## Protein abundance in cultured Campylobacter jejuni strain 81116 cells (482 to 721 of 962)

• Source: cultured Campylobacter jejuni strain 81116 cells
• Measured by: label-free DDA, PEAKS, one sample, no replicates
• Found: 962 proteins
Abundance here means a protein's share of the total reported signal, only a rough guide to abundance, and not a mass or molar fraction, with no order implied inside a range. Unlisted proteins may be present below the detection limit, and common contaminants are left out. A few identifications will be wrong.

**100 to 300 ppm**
accD (Acetyl-coenzyme A carboxylase carboxyl transferase subunit beta); aroB (3-dehydroquinate synthase); Cj0021c (Fumarylacetoacetate (FAA) hydrolase family protein); Cj0085c (Amino acid recemase); Cj0111 (Periplasmic protein); Cj0151c (Periplasmic protein); Cj0183 (Integral membrane protein with haemolysin domain); Cj0200c (Periplasmic protein); Cj0238 (Mechanosensitive ion channel family protein); Cj0256 (Sulfatase family protein); Cj0261c (SAM-dependent methyltransferase); Cj0271 (Putative peroxiredoxin bcp); Cj0390 (Transmembrane protein); Cj0426 (Probable ATP-binding protein YbiT); Cj0463 (Zinc protease-like protein); Cj0530 (Periplasmic protein); Cj0723c (Integral membrane zinc-metalloprotease); Cj0834c (Ankyrin repeat-containing putative periplasmic protein); Cj0920c (ABC-type amino-acid transporter permease protein); Cj0952c (HAMP containing membrane protein).
Cj0993c (UPF0763 protein Cj0993c); Cj1036c (Uncharacterized protein); Cj1041c (Periplasmic ATP/GTP-binding protein); Cj1086c (Polymer-forming cytoskeletal protein); Cj1199 (Iron/ascorbate-dependent oxidoreductase); Cj1411c (Cytochrome P450); Cj1496c (Periplasmic protein); Cj1500 (Integral membrane protein); clpA (Chaperone protein ClpB); clpX (ATP-dependent Clp protease ATP-binding subunit ClpX); cmeR (Transcriptional regulator CmeR); cysQ (3'(2') 5-bisphosphonucleoside 3'(2')-phosphohydrolase); dapD (2,3,4,5-tetrahydropyridine-2,6-dicarboxylate N-succinyltransferase); dapE (Succinyl-diaminopimelate desuccinylase); dxs (1-deoxy-D-xylulose-5-phosphate synthase); exoA (Exodeoxyribonuclease); fdxA (Ferredoxin); flgK (Flagellar hook-associated protein 1); flgR (Sigma-54 associated transcriptional activator); fliM (Flagellar motor switch protein FliM).
ftsK (DNA translocase FtsK); gatC (Glutamyl-tRNA(Gln) amidotransferase subunit C); glyQ (Glycine--tRNA ligase alpha subunit); hisB (Histidine biosynthesis bifunctional protein HisB); hom (Homoserine dehydrogenase); ilvA (Threonine dehydratase biosynthetic); ilvI (Acetolactate synthase); ispDF (Bifunctional enzyme IspD/IspF); kpsF (D-arabinose 5-phosphate isomerase); livG (Branched-chain amino-acid ABC transport system ATP-binding protein); moaE (Molybdopterin synthase catalytic subunit); moeB (Molybdopterin biosynthesis protein); motA (Flagellar motor proton channel); mqnC (Cyclic dehypoxanthine futalosine synthase); mqnD (1 4-dihydroxy-6-naphtoate synthase); mqnE (Aminodeoxyfutalosine synthase); nuoD (NADH-quinone oxidoreductase subunit D); nusA (Transcription termination/antitermination protein NusA); obg (GTPase Obg); petB (Ubiquinol-cytochrome C reductase cytochrome B subunit).
proA (Gamma-glutamyl phosphate reductase); pspA (Protease); purE (N5-carboxyaminoimidazole ribonucleotide mutase); rep (Ribulose-phosphate 3-epimerase); rlpA (Endolytic peptidoglycan transglycosylase RlpA); rny (Ribonuclease Y); rpmB (Large ribosomal subunit protein bL28); rpsP (Small ribosomal subunit protein bS16); sdhC (Succinate dehydrogenase subunit C); secF (Protein-export membrane protein SecF); tatB (Sec-independent protein translocase protein TatB); trpA (Tryptophan synthase alpha chain); uvrA (UvrABC system protein A).

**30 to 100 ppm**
apt (Adenine phosphoribosyltransferase); argB (Acetylglutamate kinase); argD (Acetylornithine aminotransferase); aroE (Shikimate dehydrogenase (NADP(+))); bioB (Biotin synthase); ccoN (cytochrome-c oxidase); cdtA (Cytolethal distending toxin subunit A); cdtC (Cytolethal distending toxin C); cfa (Cyclopropane-fatty-acyl-phospholipid synthase); cfbpA (Iron-uptake ABC transport system periplasmic iron-binding protein); cgpA (Periplasmic protein); cheB' (protein-glutamate methylesterase); ciaD (Campylobacter invasion antigen D); Cj0015c (HD domain-containing protein); Cj0036 (DUF2130 domain-containing protein); Cj0063c (ATP-binding protein); Cj0073c (LUD domain-containing protein).
Cj0075c (Oxidoreductase iron-sulfur subunit); Cj0124c (Membrane protein); Cj0144 (Methyl-accepting chemotaxis signal transduction protein); Cj0230c (Nicotinate phosphoribosyltransferase); Cj0254 (Uncharacterized protein); Cj0315 (HAD-superfamily hydrolase subfamily IIA); Cj0339 (MFS (Major Facilitator Superfamily) transport protein); Cj0340 (Nucleoside hydrolase); Cj0374 (Nucleotide-binding protein Cj0374); Cj0413 (beta-lactamase); Cj0455c (Membrane protein); Cj0459c (HP0268 domain-containing protein); Cj0499 (Histidine triad (HIT) family protein); Cj0504c (Oxidoreductase); Cj0519 (Rhodanese-like domain protein); Cj0539 (DUF2018 family protein); Cj0541 (Polyprenyl synthetase).
Cj0606 (Secretion protein HlyD); Cj0609c (Possible periplasmic protein); Cj0621 (Protein hydE); Cj0669 (ABC-transporter ATP-binding protein); Cj0800c (ATPase); Cj0809c (Hydrolase); Cj0814 (Flagellar biosynthesis protein FlgG); Cj0843c (Secreted transglycosylase); Cj0846 (Uncharacterized metallophosphoesterase Cj0846); Cj0881c (Uncharacterized protein); Cj0883c (Transcriptional regulator); Cj0910 (Periplasmic protein); Cj0915 (Hydrolase); Cj0926 (Membrane protein); Cj0954c (DnaJ-like protein); Cj0964 (Periplasmic protein); Cj1007c (Mechanosensitive ion channel family protein).
Cj1053c (Integral membrane protein); Cj1056c (Carbon-nitrogen hydrolase family protein); Cj1074c (Lipoprotein); Cj1090c (Lipoprotein); Cj1172c (Probable transcriptional regulatory protein Cj1172c); Cj1200 (NLPA family lipoprotein); Cj1226c (histidine kinase); Cj1249 (Uncharacterized protein); Cj1275c (Peptidase M23 family protein); Cj1307 (Amino acid activating enzyme); Cj1343c (Periplasmic protein); Cj1370 (Nucleotide phosphoribosyltransferase); Cj1406c (Periplasmic protein); Cj1460 (Ornithine carbamoyltransferase); Cj1483c (Lipoprotein); Cj1492c (histidine kinase); Cj1542 (Allophanate hydrolase subunit 1).
Cj1543 (Allophanate hydrolase subunit 2); Cj1575c (NADH-ubiquinone oxidoreductase chain E); Cj1584c (Peptide ABC-transport system periplasmic peptide-binding protein); Cj1589 (Metallo-beta-lactamase domain-containing protein); Cj1613c (Pyridoxamine 5'-phosphate oxidase); Cj1648 (ABC transport system periplasmic substrate-binding protein); Cj1666c (Periplasmic protein); Cj1720 (Uncharacterized protein); cmeE (Membrane fusion component of efflux system (Mutlidrug efflux system CmeDEF)); cmeF (Integral membrane component of efflux system (Multidrug efflux system CmeDEF)); coaD (Phosphopantetheine adenylyltransferase); corA (Magnesium transport protein CorA); cstA (Peptide transporter CstA); cysS (Cysteine--tRNA ligase); dcuB (Anaerobic C4-dicarboxylate transporter); ddl (D-alanine--D-alanine ligase); dsbD (interchange protein DsbD).
exbB3 (MotA/TolQ/ExbB proton channel family protein); fabH (Beta-ketoacyl-[acyl-carrier-protein] synthase III); fdhB (Formate dehydrogenase iron-sulfur subunit); flaD (Flagellin); flgG (Flagellar basal-body rod protein FlgG); flgI (Flagellar P-ring protein); flgM (Uncharacterized protein); flhA (Flagellar biosynthesis protein FlhA); fliA (RNA polymerase sigma factor for flagellar operon); fliG (Flagellar motor switch protein FliG); fliK (Flagellar hook-length control protein); fliL (Flagellar protein FliL); fliY (Flagellar motor switch protein FliN); folD (Bifunctional protein FolD); folE (GTP cyclohydrolase 1); glnQ (Probable ABC transporter ATP-binding protein PEB1C); gpsA (Glycerol-3-phosphate dehydrogenase [NAD(P)+]).
hemH (Ferrochelatase); hisA (1-(5-phosphoribosyl)-5-[(5-phosphoribosylamino)methylideneamino] imidazole-4-carboxamide isomerase); hisF1 (Imidazole glycerol phosphate synthase subunit hisF1); hisH2 (Imidazole glycerol phosphate synthase subunit HisH 2); hldE (Bifunctional protein HldE); infA (Translation initiation factor IF-1); ispA (Geranyltranstransferase); ispE (4-diphosphocytidyl-2-C-methyl-D-erythritol kinase); ispG (4-hydroxy-3-methylbut-2-en-1-yl diphosphate synthase (flavodoxin)); kdsB (3-deoxy-manno-octulosonate cytidylyltransferase); ktrA (K+ uptake protein); lctP (L-lactate permease); ldh (L-lactate dehydrogenase); lepA (Elongation factor 4); lepP (Signal peptidase I); ligA (DNA ligase); lolA (Outer-membrane lipoprotein carrier protein).
lysA (Diaminopimelate decarboxylase); macB (Macrolide export ATP-binding/permease protein MacB); map (Methionine aminopeptidase); mfd (Transcription-repair-coupling factor); mltG (Endolytic murein transglycosylase); mnmG (tRNA uridine 5-carboxymethylaminomethyl modification enzyme MnmG); moeA (Molybdopterin molybdenumtransferase); mreC (Homolog of E. coli rod shape-determining protein); msbA (Lipid export ABC transport protein); msrP (Protein-methionine-sulfoxide reductase catalytic subunit MsrP); nrfA (nitrite reductase (cytochrome); nuoB (NADH-quinone oxidoreductase subunit B); nuoC (NADH-quinone oxidoreductase); nuoI (NADH-quinone oxidoreductase subunit I); p19 (Periplasmic protein p19); parB (Probable chromosome-partitioning protein ParB); pbpB (Penicillin-binding protein).
pbpC (Penicillin-binding protein); pglB (Undecaprenyl-diphosphooligosaccharide--protein glycotransferase); pglI (GalNAc(5)-diNAcBac-PP-undecaprenol beta-1,3-glucosyltransferase); plsX (Phosphate acyltransferase); psd (Phosphatidylserine decarboxylase proenzyme); pth (Peptidyl-tRNA hydrolase); purM (Phosphoribosylformylglycinamidine cyclo-ligase); purU (Formyltetrahydrofolate deformylase); pyrB (Aspartate carbamoyltransferase catalytic subunit); pyrC (Dihydroorotase); pyrC2 (Dihydroorotase); recN (DNA repair protein RecN); rimP (Ribosome maturation factor RimP); rlmN (Dual-specificity RNA methyltransferase RlmN); rpiB (Ribose 5-phosphate isomerase); rppH (RNA pyrophosphohydrolase); rpsF (Small ribosomal subunit protein bS6).
rpsQ (Small ribosomal subunit protein uS17); ruvA (Holliday junction branch migration complex subunit RuvA); sdhB (succinate dehydrogenase); spoT (Guanosine-3' 5'-bis(Diphosphate) 3'-pyrophosphohydrolase); thiD (hydroxymethylpyrimidine kinase); thiH (Thiazole biosynthesis protein ThiH); thrB (Homoserine kinase); tpiA (Triosephosphate isomerase); trpC (Indole-3-glycerol phosphate synthase); ubiD (3-octaprenyl-4-hydroxybenzoate carboxy-lyase); ubiE (Ubiquinone/menaquinone biosynthesis C-methyltransferase UbiE); ubiX (Flavin prenyltransferase UbiX); upp (Uracil phosphoribosyltransferase); waaC (Lipopolysaccharide heptosyltransferase 1).